## TG 62:5

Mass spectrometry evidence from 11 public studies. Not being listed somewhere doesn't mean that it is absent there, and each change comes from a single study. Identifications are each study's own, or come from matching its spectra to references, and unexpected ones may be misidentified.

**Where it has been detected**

  blood plasma (Homo sapiens): 3 studies
  BT-549 cells (Homo sapiens): 1 study
  hepatocytes (Homo sapiens): 1 study
  Hep3B cells (Homo sapiens): 1 study
  kidney (Mus musculus): 1 study
  inguinal adipose tissue (Mus musculus): 1 study
  perigonadal adipose tissue (Mus musculus): 1 study
  liver (Mus musculus): 1 study
  liver tumor (Mus musculus): 1 study
  blood plasma (Rattus norvegicus): 1 study
  supraspinatus muscle (Rattus norvegicus): 1 study
  blood serum (Rattus norvegicus): 1 study

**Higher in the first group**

  eleostearic acid (25 µM, 8 h) vs vehicle, both with non-targeting siRNA — human BT-549 breast cancer cells — 1.6x (n=3)
  oleic acid (24 h) vs basal medium, in wild-type PNPLA3 cells — human Hep3B cells expressing wild-type PNPLA3 — 2.3x (n=12)
  60 days after rotator cuff tear vs before tear — left supraspinatus muscle of rats — 15x (n=5)

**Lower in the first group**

  repeated closed-head impacts vs sham, 4 h after — serum of adult male and female Sprague-Dawley rats — 1.7x (n=11)